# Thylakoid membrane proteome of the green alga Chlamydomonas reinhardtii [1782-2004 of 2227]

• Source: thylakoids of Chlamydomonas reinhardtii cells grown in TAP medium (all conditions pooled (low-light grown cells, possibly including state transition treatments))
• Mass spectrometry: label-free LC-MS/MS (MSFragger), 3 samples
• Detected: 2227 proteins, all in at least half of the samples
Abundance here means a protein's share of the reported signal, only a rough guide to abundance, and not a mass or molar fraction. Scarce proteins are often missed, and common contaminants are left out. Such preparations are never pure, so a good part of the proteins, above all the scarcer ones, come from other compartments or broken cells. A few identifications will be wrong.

Methyltransf_25 domain-containing protein (CHLRE_06g259401v5) [A0A2K3DML9]: 10 ppm; ABC transporter domain-containing protein (CHLRE_16g669525v5) [A0A2K3CUG6]: 10 ppm; Putative chloroplast lycopene beta cyclase (LCYB) [Q4VKB6]: 10 ppm; ATP-dependent Clp protease proteolytic subunit (CHLRE_03g204350v5) [A8IXD6]: 10 ppm; 1-(5-phosphoribosyl)-5-[(5-phosphoribosylamino)methylideneamino] imidazole-4-carboxamide isomerase, chloroplastic (CHLRE_12g495300v5) [A8JDM6]: 10 ppm; ML domain-containing protein (CHLRE_04g213251v5) [A0A2K3DTW6]: 10 ppm; Survival protein SurE-like phosphatase/nucleotidase domain-containing protein (CHLRE_10g436500v5) [A8IGE2]: 10 ppm; Pherophorin domain-containing protein (CHLRE_02g077550v5) [A8IA98]: 10 ppm; 15-cis-phytoene synthase (PSY) [Q6J214]: 10 ppm; SnoaL-like domain-containing protein (CHLRE_03g143947v5) [A8J384]: 10 ppm; TLC domain-containing protein (CHLRE_09g401100v5) [A0A2K3DCT3]: 10 ppm; Electron transfer flavoprotein-ubiquinone oxidoreductase (CHLRE_02g094300v5) [A0A2K3E1J5]: 10 ppm; Nuclear pore complex protein Nup85 (CHLRE_07g347150v5) [A0A2K3DL15]: 10 ppm; Phosphoinositide phospholipase C (plc) [I6PEB9]: 10 ppm; Glutathione S-transferase (CHLRE_15g636750v5) [A0A2K3CWI2]: 10 ppm; DUF2339 domain-containing protein (CHLRE_14g614800v5) [A0A2K3CXH2]: 10 ppm; SAM_MPBQ_MSBQ_MT domain-containing protein (CHLRE_14g625450v5) [A0A2K3CYA6]: 10 ppm; YqaJ domain-containing protein (CHLRE_01g028650v5) [A0A2K3E6K3]: 9.9 ppm.
Uncharacterized protein (CHLRE_01g044400v5) [A8HMW1]: 9.8 ppm; E2 ubiquitin-conjugating enzyme (CHLRE_12g546650v5) [A8IYA3]: 9.8 ppm; Uncharacterized protein (CHLRE_02g144850v5) [A0A2K3E3V5]: 9.8 ppm; Uncharacterized 341.7 kDa protein in psbD-psbC intergenic region (Q32065): 9.8 ppm; Squalene synthase (CHLRE_03g175250v5) [A0A2K3DXC5]: 9.8 ppm; NPL domain-containing protein (CHLRE_12g551050v5) [A0A2K3D658]: 9.8 ppm; RAP domain-containing protein (CHLRE_09g395880v5) [A0A2K3DEJ5]: 9.8 ppm; Sulfatase domain-containing protein (CHLRE_04g226050v5) [A0A2K3DUM3]: 9.8 ppm; Uncharacterized protein (CHLRE_02g087250v5) [A8I8R3]: 9.7 ppm; Splicing factor U2af large subunit (CHLRE_09g391949v5) [A0A2K3DE86]: 9.7 ppm; Haloacid dehalogenase (CHLRE_06g278117v5) [A0A2K3DNW2]: 9.7 ppm; ABC transporter domain-containing protein (CHLRE_01g034950v5) [A0A2K3E754]: 9.7 ppm; AAA domain-containing protein (CHLRE_17g739752v5) [A0A2K3CRM9]: 9.7 ppm; Aminotran_1_2 domain-containing protein (CHLRE_03g146507v5) [A0A2K3DVF9]: 9.7 ppm; Uncharacterized protein (CHLRE_13g586916v5) [A8HUN2]: 9.6 ppm; Putative sphingomylinase (SM) [Q0ZAI8]: 9.6 ppm; Fe-hydrogenase (hyd1) [Q9FYU1]: 9.5 ppm; Protein arginine N-methyltransferase domain-containing protein (CHLRE_12g558100v5) [A8JGX5]: 9.5 ppm.
RAP domain-containing protein (CHLRE_15g638050v5) [A0A2K3CWT5]: 9.5 ppm; Adenylate kinase (CPC1) [Q6J4H1]: 9.5 ppm; rRNA-processing protein UTP23 (CHLRE_11g480800v5) [A0A2K3D8Q4]: 9.4 ppm; Inositol-1-monophosphatase (CHLRE_02g085900v5) [A8I8K4]: 9.4 ppm; Uncharacterized protein (CHLRE_03g182900v5) [A8JH74]: 9.3 ppm; CBF domain-containing protein (CHLRE_10g459600v5) [A0A2K3DBU2]: 9.3 ppm; WD_REPEATS_REGION domain-containing protein (CHLRE_03g205800v5) [A0A2K3DZ45]: 9.3 ppm; RNB domain-containing protein (CHLRE_12g500650v5) [A0A2K3D388]: 9.3 ppm; Myb-like, SWIRM and MPN domain-containing protein 1 (CHLRE_03g176651v5) [A0A2K3DXF9]: 9.2 ppm; MMS1_N domain-containing protein (CHLRE_03g163700v5) [A0A2K3DWL3]: 9.2 ppm; Uncharacterized protein (CHLRE_01g030050v5) [A8HQG3]: 9.2 ppm; ATP-grasp domain-containing protein (CHLRE_13g582800v5) [A0A2K3D0I5]: 9.2 ppm; Developmentally-regulated GTP-binding protein 2 (CHLRE_01g058886v5) [A0A2K3E8F6]: 9.1 ppm; Usp domain-containing protein (CHLRE_15g638400v5) [A0A2K3CWT8]: 9.1 ppm; HNH nuclease domain-containing protein (CHLRE_09g403900v5) [A8J1M7]: 9.1 ppm; 3-phosphoshikimate 1-carboxyvinyltransferase (CHLRE_03g181300v5) [A8JH48]: 9.1 ppm; ERp29 domain-containing protein (CHLRE_02g098800v5) [A0A2K3E246]: 9 ppm; Fibrinogen C-terminal domain-containing protein (CHLRE_12g520300v5) [A0A2K3D413]: 8.9 ppm.
ER membrane protein complex subunit 3 (CHLRE_09g400400v5) [A0A2K3DCV6]: 8.8 ppm; Chromo domain-containing protein (CHLRE_04g231026v5) [A0A2K3DUY9]: 8.8 ppm; Membrane alanyl aminopeptidase (CHLRE_17g736650v5) [A0A2K3CRF7]: 8.8 ppm; Uncharacterized protein (CHLRE_16g674300v5) [A8J3J0]: 8.8 ppm; DNA-directed RNA polymerases I, II, and III subunit RPABC1 (CHLRE_09g403219v5) [A0A2K3DF68]: 8.8 ppm; Uncharacterized protein (CHLRE_10g421200v5) [A8ICQ7]: 8.7 ppm; Glyoxylate/succinic semialdehyde reductase 1 (CHLRE_11g467617v5) [A0A2K3D7G8]: 8.7 ppm; Peptidylprolyl isomerase (CHLRE_10g466850v5) [A0A2K3DCA6]: 8.7 ppm; Uncharacterized protein (CHLRE_12g521350v5) [A8J5W3]: 8.6 ppm; CAP-Gly domain-containing protein (CHLRE_15g636300v5) [A0A2K3CWG9]: 8.5 ppm; COP9 signalosome complex subunit 4 (CHLRE_11g478240v5) [A0A2K3D8I1]: 8.5 ppm; Mitochondrial import inner membrane translocase subunit (CHLRE_16g650800v5) [A0A2K3CSU0]: 8.5 ppm; RanBD1 domain-containing protein (CHLRE_15g641000v5) [A0A2K3CWV1]: 8.4 ppm; Uncharacterized protein (CHLRE_12g513950v5) [A8JHB2]: 8.4 ppm; RAP domain-containing protein (CHLRE_08g381450v5) [A0A2K3DI25]: 8.4 ppm; Uncharacterized protein (CHLRE_17g722350v5) [A8J6H1]: 8.4 ppm; TPR_REGION domain-containing protein (CHLRE_12g530850v5) [A0A2K3D4T2]: 8.4 ppm; Tetratricopeptide repeat protein (CHLRE_12g537550v5) [A0A2K3D588]: 8.4 ppm.
Tryptophan--tRNA ligase (CHLRE_05g238322v5) [A0A2K3DSZ3]: 8.3 ppm; DNA-binding protein (CHLRE_01g028101v5) [A0A2K3E6I3]: 8.3 ppm; Cyanobacterial-type MPBQ/MSBQ methyltransferase (CHLRE_14g624350v5) [Q6WEE4]: 8.3 ppm; Protein kinase domain-containing protein (CHLRE_11g481000v5) [A0A2K3D8P8]: 8.2 ppm; SRP54 domain-containing protein (CHLRE_05g241450v5) [A0A2K3DT85]: 8.1 ppm; EF-hand domain-containing protein (CHLRE_10g466650v5) [A8I1S7]: 8.1 ppm; Uncharacterized protein (CHLRE_08g360950v5) [A0A2K3DGG7]: 8.1 ppm; Cation_ATPase_N domain-containing protein (CHLRE_09g410100v5) [A0A2K3DFJ0]: 8.1 ppm; Uncharacterized protein (CHLRE_03g207000v5) [A8IX68]: 8 ppm; ABC1 domain-containing protein (CHLRE_13g570350v5) [A0A2K3CZL9]: 8 ppm; DUF4148 domain-containing protein (CHLRE_17g744547v5) [A0A2K3CRZ7]: 8 ppm; Serine/threonine-protein kinase STY17 (CHLRE_16g659400v5) [A0A2K3CTE9]: 8 ppm; ATPase ARSA2 (ARSA2) [A8IXB8]: 8 ppm; Importin N-terminal domain-containing protein (CHLRE_02g097250v5) [A0A2K3E212]: 8 ppm; Isoleucine--tRNA ligase (CHLRE_16g689871v5) [A0A2K3CW82]: 7.9 ppm; VDE domain-containing protein (CHLRE_09g388060v5) [A0A2K3DDX2]: 7.9 ppm; Uncharacterized protein (CHLRE_08g368500v5) [A8J450]: 7.9 ppm; Dynein heavy chain (CHLRE_02g107050v5) [A0A2K3E2P7]: 7.9 ppm.
Complex 1 LYR protein domain-containing protein (CHLRE_08g382850v5) [A8IZ28]: 7.9 ppm; AB hydrolase-1 domain-containing protein (CHLRE_16g664350v5) [A0A2K3CTS7]: 7.9 ppm; Peroxisome biogenesis protein 22 (CHLRE_06g283150v5) [A0A2K3DPS4]: 7.9 ppm; ATP-dependent Clp protease proteolytic subunit (CHLRE_06g299650v5) [A8INX1]: 7.9 ppm; PQQ_3 domain-containing protein (CHLRE_01g017600v5) [A0A2K3E5U2]: 7.8 ppm; Conserved oligomeric Golgi complex subunit 6 (CHLRE_13g587750v5) [A0A2K3D0V0]: 7.8 ppm; STI1 domain-containing protein (CHLRE_03g173350v5) [A0A2K3DX75]: 7.7 ppm; Coatomer subunit epsilon (CHLRE_13g592450v5) [A8IWB5]: 7.7 ppm; Protein kinase domain-containing protein (CHLRE_02g117050v5) [A0A2K3E3D1]: 7.7 ppm; RAP domain-containing protein (CHLRE_15g638950v5) [A0A2K3CWR8]: 7.6 ppm; Uncharacterized protein (CHLRE_06g250950v5) [A8HYQ9]: 7.6 ppm; Hydroxyproline O-arabinosyltransferase-like domain-containing protein (CHLRE_09g389763v5) [A8J175]: 7.6 ppm; AMP deaminase (CHLRE_12g531700v5) [A0A2K3D4U9]: 7.6 ppm; TPR_REGION domain-containing protein (CHLRE_12g554103v5) [A0A2K3D747]: 7.6 ppm; Ubiquitin carboxyl-terminal hydrolase (CHLRE_17g726050v5) [A0A2K3CQM1]: 7.6 ppm; Proteasome subunit alpha type (CHLRE_17g724350v5) [A8J6K9]: 7.6 ppm; Protein kinase domain-containing protein (CHLRE_10g436100v5) [A0A2K3DA68]: 7.6 ppm; Transmembrane protein (CHLRE_09g386740v5) [A0A2K3DCG6]: 7.5 ppm.
Secretory carrier-associated membrane protein (CHLRE_02g089900v5) [A0A2K3E134]: 7.5 ppm; SUI1 domain-containing protein (CHLRE_09g390245v5) [A0A2K3DE31]: 7.4 ppm; U6 snRNA-associated Sm-like protein LSm3 (LSM3) [A8J8R7]: 7.4 ppm; WD_REPEATS_REGION domain-containing protein (CHLRE_08g366150v5) [A0A2K3DGW4]: 7.4 ppm; Protein-serine/threonine phosphatase (CHLRE_04g218150v5) [A0A2K3DU16]: 7.4 ppm; Glutamyl-tRNA(Gln) amidotransferase subunit A, chloroplastic/mitochondrial (GATA) [A8IIN4]: 7.4 ppm; VID27 domain-containing protein (CHLRE_16g657550v5) [A0A2K3CTA4]: 7.4 ppm; Conserved oligomeric Golgi complex subunit 5 (CHLRE_17g721900v5) [A0A2K3CQD5]: 7.4 ppm; Aquarius (CHLRE_06g300750v5) [A0A2K3DR41]: 7.3 ppm; RRM domain-containing protein (CHLRE_16g674250v5) [A0A2K3CVI3]: 7.3 ppm; Protein kinase domain-containing protein (CHLRE_10g455000v5) [A0A2K3DBF5]: 7.3 ppm; MYND-type domain-containing protein (CHLRE_14g613700v5) [A0A2K3CXH8]: 7.3 ppm; Uncharacterized protein (CHLRE_03g213425v5) [A8JBX5]: 7.3 ppm; Ubiquitin-like domain-containing protein (CHLRE_03g173600v5) [A0A2K3DX87]: 7.2 ppm; Histone deacetylase (CHLRE_09g387393v5) [A0A2K3DDU4]: 7.2 ppm; Uncharacterized protein (CHLRE_06g260850v5) [A8HXG8]: 7.2 ppm; Uncharacterized protein (CHLRE_09g395100v5) [A8IZX5]: 7.2 ppm; Hydrolase_4 domain-containing protein (CHLRE_17g718600v5) [A0A2K3CQ50]: 7.2 ppm.
Uncharacterized protein (CHLRE_04g217800v5) [A0A2K3DTE3]: 7.2 ppm; N-acetyltransferase domain-containing protein (CHLRE_12g558650v5) [A0A2K3D5N4]: 7.2 ppm; DUF7880 domain-containing protein (CHLRE_16g684150v5) [A8IS75]: 7.1 ppm; THO complex subunit 2 (CHLRE_12g507700v5) [A0A2K3D2S9]: 7.1 ppm; Uncharacterized protein (CHLRE_09g386550v5) [A8J1B8]: 7.1 ppm; ER membrane protein complex subunit 7 beta-sandwich domain-containing protein (CHLRE_07g340650v5) [A8ITL8]: 7.1 ppm; Calcium-binding protein (CHLRE_17g709950v5) [A0A2K3CPK4]: 7.1 ppm; GCV_T domain-containing protein (CHLRE_12g552850v5) [A0A2K3D614]: 7 ppm; Glucosamine_iso domain-containing protein (CHLRE_08g370650v5) [A0A2K3DH97]: 7 ppm; 1,3-beta-glucan synthase (CHLRE_13g574900v5) [A0A2K3CZX6]: 7 ppm; VHS domain-containing protein (CHLRE_06g292000v5) [A0A2K3DQG7]: 7 ppm; DUF3707 domain-containing protein (CHLRE_02g095095v5) [A0A2K3E1Q2]: 7 ppm; Clathrin light chain (CHLRE_03g155650v5) [A8J7K1]: 6.9 ppm; Protein kinase domain-containing protein (CHLRE_13g578600v5) [A0A2K3D0B4]: 6.9 ppm; Utp21 domain-containing protein (CHLRE_10g466250v5) [A0A2K3DCA0]: 6.9 ppm; ABC transporter domain-containing protein (CHLRE_11g478128v5) [A0A2K3D8H9]: 6.8 ppm; Folate gamma-glutamyl hydrolase (CHLRE_06g275050v5) [A8HVE0]: 6.8 ppm; Tektin (CHLREDRAFT_24358) [A8J8F6]: 6.8 ppm.
Mini-eyespot (MIN1) [Q6SR86]: 6.8 ppm; PDZ_3 domain-containing protein (CHLRE_01g013300v5) [A0A2K3E5K4]: 6.8 ppm; ABC transporter domain-containing protein (CHLRE_16g693203v5) [A0A2K3CSF0]: 6.7 ppm; Carboxypeptidase (CHLRE_17g746597v5) [A0A2K3CS35]: 6.7 ppm; Brix domain-containing protein (CHLRE_02g095400v5) [A0A2K3E1Y3]: 6.7 ppm; 18S rRNA aminocarboxypropyltransferase (CHLRE_17g698950v5) [A0A2K3CNS8]: 6.7 ppm; Protein MON2 homolog (CHLRE_01g024950v5) [A0A2K3E6D4]: 6.7 ppm; PCI domain-containing protein (CHLRE_05g234300v5) [A0A2K3DRR8]: 6.6 ppm; ABC transporter domain-containing protein (CHLRE_16g648700v5) [A0A2K3CSN3]: 6.6 ppm; Splicing factor, CC1-like protein (CHLRE_04g213905v5) [A0A2K3DTV4]: 6.6 ppm; Pre-mRNA-processing protein 40C (CHLRE_07g351000v5) [A0A2K3DLB1]: 6.6 ppm; Pecanex_C domain-containing protein (CHLRE_06g286000v5) [A0A2K3DQ06]: 6.6 ppm; J domain-containing protein (CHLRE_16g657850v5) [A0A2K3CTB2]: 6.5 ppm; Sperm-associated antigen 6 (CHLRE_09g394251v5) [A0A2K3DEG1]: 6.5 ppm; DUF614 domain protein (CHLRE_02g075400v5) [A0A2K3E057]: 6.5 ppm; Nrap domain-containing protein (CHLRE_07g332800v5) [A0A2K3DK03]: 6.5 ppm; Alpha-amylase (CHLRE_08g385500v5) [A0A2K3DID5]: 6.5 ppm; UBC core domain-containing protein (CHLRE_08g370850v5) [A0A2K3DH96]: 6.5 ppm.
1-acyl-sn-glycerol-3-phosphate acyltransferase CHLREDRAFT_174358 (CHLREDRAFT_174358) [A8J0J0]: 6.5 ppm; Uncharacterized protein (CHLRE_06g278169v5) [A8J927]: 6.5 ppm; Translation initiation factor IF-2 (CHLRE_07g344900v5) [A0A2K3DKV6]: 6.5 ppm; Protein transport protein Sec24-like CEF (CHLRE_02g091150v5) [A0A2K3E191]: 6.5 ppm; Adaptin_N domain-containing protein (CHLRE_06g310000v5) [A0A2K3DRS2]: 6.5 ppm; Uncharacterized protein (CHLRE_14g617450v5) [A8HNU9]: 6.4 ppm; Ubiquitin-like domain-containing protein (CHLRE_12g502050v5) [A0A2K3D358]: 6.4 ppm; Transcription factor 25 (CHLRE_11g467639v5) [A0A2K3D7J0]: 6.4 ppm; Uncharacterized protein (CHLRE_16g666550v5) [A8JF62]: 6.4 ppm; ABC transporter domain-containing protein (CHLRE_14g618400v5) [A0A2K3CXR7]: 6.4 ppm; Methylenetetrahydrofolate reductase (CHLRE_16g676600v5) [A0A2K3CVC3]: 6.4 ppm; SH3 domain-containing protein (CHLRE_09g408300v5) [A0A2K3DFE9]: 6.4 ppm; Uncharacterized protein (CHLRE_07g329000v5) [A8IHE9]: 6.4 ppm; HP domain-containing protein (CHLRE_12g524400v5) [A0A2K3D4C8]: 6.4 ppm; Nucleoporin_N domain-containing protein (CHLRE_12g521750v5) [A0A2K3D472]: 6.3 ppm; ATP-dependent Clp protease proteolytic subunit (CHLRE_16g682900v5) [A0A2K3CUY0]: 6.3 ppm; Protein ROOT HAIR DEFECTIVE 3 homolog (CHLRE_10g439600v5) [A0A2K3DAF4]: 6.3 ppm; Cytochrome c biogenesis protein CCS1, chloroplastic (CCS1) [Q8GTZ9]: 6.2 ppm.
RNA-binding protein (CHLRE_03g169150v5) [A0A2K3DWX9]: 6.2 ppm; TMF_TATA_bd domain-containing protein (CHLRE_12g500400v5) [A0A2K3D3B3]: 6.2 ppm; Lon N-terminal domain-containing protein (CHLRE_02g141550v5) [A0A2K3E436]: 6.2 ppm; DNA-directed RNA polymerase subunit (CHLRE_12g529600v5) [A0A2K3D4R2]: 6.2 ppm; GRIP domain-containing protein (CHLRE_06g301850v5) [A0A2K3DR43]: 6.1 ppm; Cyclopropane-fatty-acyl-phospholipid synthase (CHLRE_09g398700v5) [A0A2K3DCZ6]: 6.1 ppm; PDZ domain-containing protein (CHLRE_10g420550v5) [A0A2K3D954]: 6.1 ppm; TPR_REGION domain-containing protein (CHLRE_12g495250v5) [A0A2K3D212]: 6.1 ppm; UTP15_C domain-containing protein (CHLRE_03g196850v5) [A0A2K3DYQ4]: 6 ppm; FeS_assembly_P domain-containing protein (CHLRE_01g045902v5) [A0A2K3E7Q4]: 6 ppm; Pre-mRNA-splicing factor SYF1 (CHLRE_12g513500v5) [A0A2K3D3K4]: 6 ppm; Uncharacterized protein (CHLRE_03g182600v5) [A8JH69]: 6 ppm; 3,4-dihydroxy-2-butanone kinase (CHLRE_13g607450v5) [A0A2K3D1K8]: 6 ppm; Endo/exonuclease/phosphatase domain-containing protein (CHLRE_09g401145v5) [A0A2K3DEZ7]: 6 ppm; WD_REPEATS_REGION domain-containing protein (CHLRE_13g606850v5) [A0A2K3D1J1]: 6 ppm; Ras-related protein RABE1c (CHLRE_15g641800v5) [A0A2K3CWV9]: 5.9 ppm; BAT2_N domain-containing protein (CHLRE_01g013600v5) [A0A2K3E5P4]: 5.9 ppm; Dynein regulatory complex protein 9 (CHLRE_01g025450v5) [A0A2K3E6B1]: 5.9 ppm.
Importin N-terminal domain-containing protein (CHLRE_12g490850v5) [A0A2K3D245]: 5.9 ppm; SEC7 domain-containing protein (CHLRE_09g390319v5) [A0A2K3DE29]: 5.9 ppm; Uncharacterized protein (CHLRE_02g078507v5) [A8IAE5]: 5.9 ppm; TOC159_MAD domain-containing protein (CHLRE_17g707500v5) [A0A2K3CPC6]: 5.9 ppm; Conserved oligomeric Golgi complex subunit 3 (CHLRE_03g203750v5) [A0A2K3DZ57]: 5.9 ppm; RNB domain-containing protein (CHLRE_03g208100v5) [A0A2K3DYW2]: 5.8 ppm; Uncharacterized protein (CHLRE_03g203800v5) [A8IXF2]: 5.8 ppm; PsbP C-terminal domain-containing protein (CHLRE_13g564050v5) [A8HRE4]: 5.8 ppm; Elongation factor Tu, chloroplastic (CHLRE_07g335200v5) [A8JCK3]: 5.8 ppm; LeuA_dimer domain-containing protein (CHLRE_03g143847v5) [A0A2K3DV05]: 5.8 ppm; Peptidase M11 gametolysin domain-containing protein (CHLRE_03g144564v5) [A8J363]: 5.8 ppm; glutathione-disulfide reductase (CHLRE_06g262100v5) [A0A2K3DMT3]: 5.8 ppm; Glycosyltransferase (CHLRE_07g332500v5) [A0A2K3DK17]: 5.8 ppm; Peptidase_S49 domain-containing protein (CHLRE_10g444550v5) [A0A2K3DAQ7]: 5.7 ppm; Chlorophyll antenna size regulatory protein (TLA1) [Q8L439]: 5.7 ppm; TPR_REGION domain-containing protein (CHLRE_03g189605v5) [A0A2K3DY83]: 5.7 ppm; VWFA domain-containing protein (CHLRE_12g500550v5) [A0A2K3D393]: 5.6 ppm; FAD/NAD(P)-binding domain-containing protein (CHLRE_02g098850v5) [A8I208]: 5.6 ppm.
TPR_REGION domain-containing protein (CHLRE_09g390350v5) [A0A2K3DDK1]: 5.6 ppm; Negatively light-regulated protein (CHLRE_06g307200v5) [A8IMV0]: 5.6 ppm; SH3 domain-containing protein (CHLRE_07g325450v5) [A0A2K3DJC3]: 5.6 ppm; Uncharacterized protein (CHLRE_01g004400v5) [A8JG05]: 5.6 ppm; Ubiquitin carboxyl-terminal hydrolase (CHLRE_02g080350v5) [A0A2K3E0J5]: 5.6 ppm; N-acetyltransferase domain-containing protein (CHLRE_14g623800v5) [A0A2K3CY59]: 5.6 ppm; Kinesin motor domain-containing protein (CHLRE_02g095110v5) [A0A2K3E1R5]: 5.5 ppm.